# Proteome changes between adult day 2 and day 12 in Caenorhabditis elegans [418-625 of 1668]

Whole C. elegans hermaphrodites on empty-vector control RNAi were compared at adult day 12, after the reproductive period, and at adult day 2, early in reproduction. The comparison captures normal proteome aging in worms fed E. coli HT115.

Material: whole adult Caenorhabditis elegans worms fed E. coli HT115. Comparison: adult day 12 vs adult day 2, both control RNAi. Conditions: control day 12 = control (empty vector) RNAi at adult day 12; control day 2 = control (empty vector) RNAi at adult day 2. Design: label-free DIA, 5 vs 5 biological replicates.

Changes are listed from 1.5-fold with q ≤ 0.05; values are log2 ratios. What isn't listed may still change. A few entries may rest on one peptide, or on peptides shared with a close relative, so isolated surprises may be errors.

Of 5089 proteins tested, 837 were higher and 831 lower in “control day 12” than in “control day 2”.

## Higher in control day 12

| symbol | protein id | name | log2 fold change |
| --- | --- | --- | --- |
| CELE_F35E12.6 | O02358 | CUB-like domain-containing protein | +1.9 |
| adh-1 | Q17334 | Alcohol dehydrogenase 1 | +1.9 |
| CELE_F13C5.2 | O76561 | Bromo domain-containing protein | +1.9 |
| Y37D8A.2 | Q9XWV2 | Putative phospholipase B-like 1 | +1.9 |
| CELE_T16G1.7 | Q9U368 | CHK kinase-like domain-containing protein | +1.9 |
| tag-196 | O16454 | Cathepsin F | +1.9 |
| acp-5 | Q19390 | ACid Phosphatase family | +1.8 |
| chd-3 | Q22516 | Chromodomain-helicase-DNA-binding protein 3 homolog | +1.8 |
| CELE_Y62H9A.4 | Q9XWT4 | DUF4362 domain-containing protein | +1.8 |
| pcp-5 | P34676 | Prolyl carboxy peptidase like protein 5 | +1.8 |
| CELE_F55G11.4 | G5EC22 | CUB-like domain-containing protein | +1.8 |
| CELE_Y37D8A.19 | Q9XWU9 | Secreted protein | +1.8 |
| CELE_W01F3.2 | O62390 | Uncharacterized protein | +1.8 |
| igcm-3 | A7LPD6 | ImmunoGlobulin-like Cell adhesion Molecule family | +1.8 |
| tth-1 | O17389 | Thymosin beta | +1.8 |
| CELE_F59B1.2 | O61880 | Secreted protein | +1.8 |
| mutd-1 | Q18446 | Biogenesis of lysosome-related organelles complex 1 subunit 5 | +1.8 |
| CELE_T28A11.2 | A5HU97 | T20D4.11-like domain-containing protein | +1.8 |
| ZK669.3 | Q23570 | GILT-like protein ZK669.3 | +1.8 |
| icl-1 | Q10663 | Bifunctional glyoxylate cycle protein | +1.8 |
| far-6 | Q9XUB7 | Fatty Acid/Retinol binding protein | +1.8 |
| cec-4 | Q19972 | Chromo domain-containing protein cec-4 | +1.8 |
| C02F12.5 | Q11101 | BPTI/Kunitz inhibitor domain-containing protein C02F12.5 | +1.8 |
| CELE_F47B10.5 | Q20505 | Uncharacterized protein | +1.8 |
| ttr-32 | Q95Y92 | TransThyretin-Related family domain | +1.8 |
| CELE_ZC376.2 | H9G2Y9 | Carboxylesterase type B domain-containing protein | +1.8 |
| scrm-4 | O62149 | SCRaMblase (Phospholipid scramblase) | +1.7 |
| nep-1 | Q18673 | Neprilysin-1 | +1.7 |
| pde-12 | O18005 | PhosphoDiEsterase | +1.7 |
| hacd-1 | O44608 | Hydroxy-Acyl-CoA Dehydrogenase | +1.7 |
| CELE_F15B10.3 | O44167 | BTB domain-containing protein | +1.7 |
| C16C10.1 | Q09461 | Uncharacterized mitochondrial carrier C16C10.1 | +1.7 |
| CELE_F25E5.8 | H2KYV5 | S39A8 protein | +1.7 |
| lbp-2 | Q20224 | Fatty acid-binding protein homolog 2 | +1.7 |
| tes-1 | Q17525 | TEStin (Human testis-derived transcript) homolog | +1.7 |
| B0507.10 | Q95Q93 | Protein containing ALS2cr12 (ALS2CR12) signature | +1.7 |
| ttr-5 | Q03575 | Transthyretin-like protein 5 | +1.7 |
| pho-14 | O17373 | Intestinal acid PHOsphatase | +1.7 |
| inx-9 | Q23594 | Innexin | +1.7 |
| hmg-1.1 | G5EFV4 | HMG box domain-containing protein | +1.7 |
| cdc-42 | Q05062 | Cell division control protein 42 homolog | +1.7 |
| CELE_D1086.1 | O17726 | T20D4.11-like domain-containing protein | +1.7 |
| ttr-17 | Q9XWL1 | TransThyretin-Related family domain | +1.6 |
| lbp-1 | Q20223 | Fatty acid-binding protein homolog 1 | +1.6 |
| C23H4.3 | Q93254 | Carboxylesterase type B domain-containing protein | +1.6 |
| natc-2 | O16486 | N-alpha-AcetylTransferase C complex subunit | +1.6 |
| npp-21 | Q5WRT9 | Nuclear Pore complex Protein | +1.6 |
| ttr-25 | Q9XXQ6 | TransThyretin-Related family domain | +1.6 |
| CELE_F07G6.10 | A3FPJ3 | Saposin B-type domain-containing protein | +1.6 |
| CELE_F20G2.1 | Q93544 | DeHydrogenases, Short chain | +1.6 |
| srp-1 | G5EE40 | Serine or cysteine protease inhibitor | +1.6 |
| CELE_T07F10.1 | Q1HB04 | Aminopeptidase | +1.6 |
| CELE_F35G2.1 | Q20063 | Sulfhydryl oxidase | +1.6 |
| C46E1.3 | Q7YTQ6 | IRG-type G domain-containing protein | +1.6 |
| CELE_Y51H1A.2 | K8ESM7 | RUN domain-containing protein | +1.6 |
| CELE_E04F6.4 | Q19056 | PLD phosphodiesterase domain-containing protein | +1.6 |
| pfas-1 | Q19311 | Probable phosphoribosylformylglycinamidine synthase | +1.6 |
| pix-1 | Q21430 | PIX (PAK (P21-activated kinase) Interacting eXchange factor) homolog | +1.6 |
| C50F4.8 | Q18743 | CPG4 domain-containing protein | +1.6 |
| dpy-26 | G5EGE9 | Condensin complex subunit dpy-26 | +1.6 |
| CELE_K07C11.3 | Q21267 | NTR domain-containing protein | +1.6 |
| phf-10 | Q2A949 | PHd Finger family | +1.6 |
| CELE_D2030.11 | Q8MQ89 | Centromere/kinetochore protein zw10 homolog | +1.6 |
| pnk-1 | H2KYP7 | PaNtothenate Kinase | +1.6 |
| noah-1 | H2KZ73 | NOmpA Homolog (Drosophila nompA: no mechanoreceptor potential A) | +1.6 |
| gei-4 | H2L0F6 | GEX Interacting protein | +1.6 |
| C54E4.5 | Q65CM5 | Inositol oxygenase | +1.5 |
| acs-2 | O18693 | Fatty Acid CoA Synthetase family | +1.5 |
| gba-3 | G5ECR8 | Putative glucosylceramidase 3 | +1.5 |
| rnst-2 | O61887 | Ribonuclease T2 protein rnst-2 | +1.5 |
| sdpn-1 | Q09989 | SynDaPiN (Synaptic dynamin binding protein) homolog | +1.5 |
| CELE_F31E8.4 | Q19936 | Copper transport protein | +1.5 |
| unc-64 | O16000 | Syntaxin-1A homolog | +1.5 |
| CELE_T19B10.2 | Q22562 | DUF19 domain-containing protein | +1.5 |
| srap-1 | G5ECB3 | Serine Rich Adhesion Protein-like | +1.5 |
| ttr-59 | H2KYJ2 | TransThyretin-Related family domain | +1.5 |
| C17G1.2 | Q93240 | Uncharacterized protein | +1.5 |
| flp-28 | Q7YWT6 | FMRF-Like Peptide | +1.5 |
| nlp-40 | Q9N4D8 | Neuropeptide-like peptides nlp-40 | +1.5 |
| CELE_K11D2.1 | A0A0K3AU54 | RCC1 domain-containing protein 1 | +1.5 |
| ccar-1 | A0A0S4XR43 | CCAR1 homolog | +1.5 |
| pbrm-1 | G5EEY5 | PolyBRoMo domain containing | +1.5 |
| hda-2 | Q09440 | Putative histone deacetylase 2 | +1.5 |
| cogc-5 | P91151 | Conserved Oligomeric Golgi (COG) Component | +1.5 |
| wdr-48 | Q20059 | WD repeat-containing protein 48 homolog | +1.5 |
| ttr-24 | Q9XXR4 | TransThyretin-Related family domain | +1.5 |
| CELE_F39C12.1 | O61201 | GATOR2 complex protein MIO zinc-ribbon like domain-containing protein | +1.5 |
| ttr-48 | Q23378 | TransThyretin-Related family domain | +1.5 |
| CELE_E01G4.6 | G5EDV0 | CPG4 domain-containing protein | +1.5 |
| CELE_F14H3.6 | O45367 | Non-structural maintenance of chromosomes element 4 | +1.5 |
| lipl-7 | O17766 | Lipase | +1.5 |
| inx-3 | Q19746 | Innexin-3 | +1.4 |
| CELE_Y53H1B.2 | G5EDV7 | Slit-like 3 protein | +1.4 |
| dhfr-1 | Q93341 | Putative dihydrofolate reductase | +1.4 |
| CELE_K10C2.12 | E9P843 | Ubiquitin-like domain-containing protein | +1.4 |
| nasp-1 | Q17886 | Protein NASP homolog 1 | +1.4 |
| F37H8.5 | O17861 | GILT-like protein F37H8.5 | +1.4 |
| ifa-4 | P90900 | Intermediate filament protein ifa-4 | +1.4 |
| lin-33 | Q9TYQ5 | Ras-associating domain-containing protein | +1.4 |
| ttr-15 | Q22288 | Transthyretin-like protein 15 | +1.4 |
| ttr-44 | E3W741 | TransThyretin-Related family domain | +1.4 |
| ttr-35 | Q19694 | TransThyretin-Related family domain | +1.4 |
| cpr-6 | P43510 | Cathepsin B-like cysteine proteinase 6 | +1.4 |
| zfp-1 | P34447 | Zinc finger protein zfp-1 | +1.4 |

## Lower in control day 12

| gene | protein id | protein name | log2 fold change |
| --- | --- | --- | --- |
| pnc-1 | A7WK39 | Pyrazinamidase and NiCotinamidase | -1.4 |
| F10E9.4 | P34398 | Uncharacterized protein F10E9.4 | -1.4 |
| CELE_F10E7.5 | Q19302 | Ribosome assembly factor mrt4 | -1.4 |
| asp-3 | P55956 | Aspartic protease 3 | -1.4 |
| CELE_F36A2.3 | G5EDM5 | Malate dehydrogenase | -1.4 |
| CELE_R07H5.8 | Q93934 | Adenosine kinase | -1.4 |
| C44E12.1 | Q18621 | Peptidase M20 dimerisation domain-containing protein | -1.4 |
| elo-3 | P49191 | Putative fatty acid elongase 3 | -1.4 |
| CELE_Y62E10A.13 | A0A061ACH4 | Phosphoserine phosphatase | -1.4 |
| calu-1 | G5EBH7 | CALUmenin (Calcium-binding protein) homolog | -1.4 |
| gale-1 | Q564Q1 | UDP-glucose 4-epimerase | -1.4 |
| CELE_F17C8.9 | C0P278 | Aspartate dehydrogenase domain-containing protein | -1.4 |
| CELE_Y17G9A.4 | Q9N484 | Peptidase_M15_4 domain-containing protein | -1.4 |
| hsp-70 | O45246 | Heat Shock Protein | -1.4 |
| acl-7 | G5EFP8 | ACyLtransferase-like | -1.4 |
| sams-3 | P50305 | Probable S-adenosylmethionine synthase 3 | -1.4 |
| rpl-23A.1 | P48162 | Large ribosomal subunit protein uL23A | -1.4 |
| dct-16 | Q9XX57 | DAF-16/FOXO Controlled, germline Tumor affecting | -1.4 |
| ppat-1 | Q22134 | Amidophosphoribosyltransferase | -1.4 |
| tatn-1 | Q93703 | Tyrosine aminotransferase | -1.4 |
| CELE_F11A10.7 | Q95QL3 | RRM domain-containing protein | -1.4 |
| CELE_K04C2.2 | Q21210 | DNA polymerase V | -1.4 |
| rrsr-1 | Q9XVT0 | Ribosome biogenesis regulatory protein homolog | -1.4 |
| chs-1 | G5ECD6 | Chitin synthase chs-1 | -1.4 |
| lron-8 | Q86S81 | ELRR (Extracellular Leucine-Rich Repeat) ONly | -1.4 |
| dsc-4 | G5ECG7 | Microsomal triglyceride transfer protein homolog | -1.4 |
| CELE_T11G6.8 | Q22412 | Pre-mRNA-splicing factor RBM22 | -1.4 |
| dct-11 | Q23190 | DAF-16/FOXO Controlled, germline Tumor affecting | -1.4 |
| C35A11.4 | O16547 | Major facilitator superfamily (MFS) profile domain-containing protein | -1.3 |
| VF13D12L.3 | G5EDW8 | Malate dehydrogenase | -1.3 |
| simr-1 | O01477 | Protein simr-1 | -1.3 |
| ftn-2 | Q9TYS3 | Ferritin | -1.3 |
| pod-2 | Q9GZI3 | Acetyl-CoA carboxylase | -1.3 |
| lbp-7 | O02323 | Fatty acid-binding protein homolog 7 | -1.3 |
| aco-1 | Q23500 | Cytoplasmic aconitate hydratase | -1.3 |
| pcyt-1 | P49583 | Putative choline-phosphate cytidylyltransferase | -1.3 |
| cat-4 | Q19980 | GTP cyclohydrolase 1 | -1.3 |
| glh-1 | P34689 | ATP-dependent RNA helicase glh-1 | -1.3 |
| byn-1 | Q20932 | Uncharacterized protein byn-1 | -1.3 |
| CELE_T06E6.1 | O45757 | WD repeat-containing protein 74 | -1.3 |
| puf-3 | Q9U2G4 | PUF (Pumilio/FBF) domain-containing | -1.3 |
| C35D10.5 | Q18485 | Ubiquinol-cytochrome c chaperone domain-containing protein | -1.3 |
| del-6 | Q8MPW0 | DEgenerin Like | -1.3 |
| rpoa-49 | Q95X83 | RNA POlymerase I (A) subunit | -1.3 |
| rpl-18 | O45946 | Large ribosomal subunit protein eL18 | -1.3 |
| let-716 | Q18038 | rRNA biogenesis protein RRP5 | -1.3 |
| C46A5.6 | Q18650 | Uncharacterized protein | -1.3 |
| C48B6.2 | O01513 | U3 small nucleolar ribonucleoprotein protein imp3 | -1.3 |
| cbs-1 | G5EFH8 | Cystathionine beta-synthase cbs-1 | -1.3 |
| fem-1 | P17221 | Sex-determining protein fem-1 | -1.3 |
| CELE_K07C11.4 | Q21266 | Carboxylic ester hydrolase | -1.3 |
| gly-9 | Q9U2C4 | Probable N-acetylgalactosaminyltransferase 9 | -1.3 |
| gln-3 | Q2HQL4 | Glutamine synthetase | -1.3 |
| CELE_H06I04.3 | Q5CCJ2 | Putative rRNA methyltransferase | -1.3 |
| CELE_F56C9.6 | A8WFF4 | LsmAD domain-containing protein | -1.3 |
| CELE_W09C5.1 | G5EFH0 | Ribosome biogenesis protein NSA2 homolog | -1.3 |
| acl-1 | Q93841 | Putative 1-acyl-sn-glycerol-3-phosphate acyltransferase acl-1 | -1.3 |
| clec-1 | Q22966 | C-type LECtin | -1.3 |
| cth-1 | K8ESE2 | CystaTHionine gamma lyase | -1.3 |
| CELE_F55G11.8 | Q9XUD6 | CUB-like domain-containing protein | -1.3 |
| rbm-28 | O62325 | RNA Binding Motif protein homolog | -1.3 |
| ttr-42 | A2V8C3 | TransThyretin-Related family domain | -1.2 |
| sahd-1 | Q09374 | Deoxynucleoside triphosphate triphosphohydrolase sahd-1 | -1.2 |
| rpl-21 | P34334 | Large ribosomal subunit protein eL21 | -1.2 |
| spp-11 | Q10018 | Saposin-like protein 11 | -1.2 |
| CELE_F58B3.4 | Q20969 | NUC153 domain-containing protein | -1.2 |
| cgr-1 | Q22824 | CRAL/TRIO and GOLD domain suppressor of activated Ras | -1.2 |
| emg-1 | Q9XX15 | Ribosomal RNA small subunit methyltransferase nep-1 | -1.2 |
| poml-3 | B1V898 | PON (Paraoxonase) and MEC-6 Like | -1.2 |
| pno-1 | O18216 | RNA-binding protein pno-1 | -1.2 |
| CELE_Y82E9BR.19 | Q3V5I5 | F-box domain-containing protein | -1.2 |
| CELE_D2030.3 | P90790 | Fanconi anemia group I protein | -1.2 |
| aagr-1 | Q19004 | Acid Alpha Glucosidase Relate | -1.2 |
| CELE_F10C2.5 | P90830 | alpha-1,2-Mannosidase | -1.2 |
| CELE_T02H6.1 | A9D0C6 | WD_REPEATS_REGION domain-containing protein | -1.2 |
| tag-184 | Q19545 | UTP small subunit (SSU) processome component homolog | -1.2 |
| C16A3.6 | Q18035 | Protein MAK16 homolog | -1.2 |
| C05D12.3 | Q2PJ78 | EGF-like domain-containing protein | -1.2 |
| CELE_Y119D3B.21 | Q95Y68 | Protein KRI1 homolog | -1.2 |
| fkb-5 | P91180 | Peptidyl-prolyl cis-trans isomerase | -1.2 |
| CELE_K01C8.1 | Q21080 | L-serine deaminase | -1.2 |
| his-74 | Q27532 | Histone H3.3-like type 2 | -1.2 |
| CELE_F55F8.2 | P91340 | ATP-dependent RNA helicase | -1.2 |
| rpl-36A | P48166 | Large ribosomal subunit protein eL42 | -1.2 |
| rol-1 | Q9NA83 | ROLler: helically twisted, animals roll when moving | -1.2 |
| CELE_F21C10.9 | Q19661 | N-acetyltransferase domain-containing protein | -1.2 |
| riok-2 | Q95Q34 | Serine/threonine-protein kinase RIO2 | -1.2 |
| hprt-1 | Q9NF11 | Hypoxanthine PhosphoRibosylTransferase homolog | -1.2 |
| rpb-6 | Q17684 | Probable DNA-directed RNA polymerases I, II, and III subunit RPABC2 | -1.2 |
| rpl-31 | Q9U332 | Large ribosomal subunit protein eL31 | -1.2 |
| gad-3 | Q960A1 | Probable aldehyde oxidase gad-3 | -1.2 |
| gld-1 | Q17339 | Female germline-specific tumor suppressor gld-1 | -1.2 |
| fat-5 | G5ED44 | Delta(9)-fatty-acid desaturase fat-5 | -1.2 |
| idh-1 | H9G2T4 | Isocitrate dehydrogenase | -1.2 |
| trap-1 | Q95XT5 | TRanslocon-Associated Protein | -1.2 |
| nsun-1 | Q9TYV5 | 26S rRNA (cytosine-C(5))-methyltransferase nsun-1 | -1.2 |
| CELE_Y57A10A.27 | Q9U210 | Armadillo repeat-containing protein 4 | -1.2 |
| retr-1 | P34431 | Retrotransposon-like protein 1 | -1.2 |
| lpd-7 | Q95Y89 | Pescadillo homolog | -1.2 |
| CELE_F22D6.2 | Q19723 | AN1-type domain-containing protein | -1.2 |
| elo-2 | Q9XVQ9 | Long chain fatty acid elongase 2 | -1.2 |
| CELE_M153.1 | Q21544 | Pyrroline-5-carboxylate reductase | -1.2 |
| ldp-1 | Q9GZE9 | Lipid droplet localized protein | -1.2 |
| CELE_Y71H10B.1 | Q95X21 | Cytosolic purine 5'-nucleotidase | -1.2 |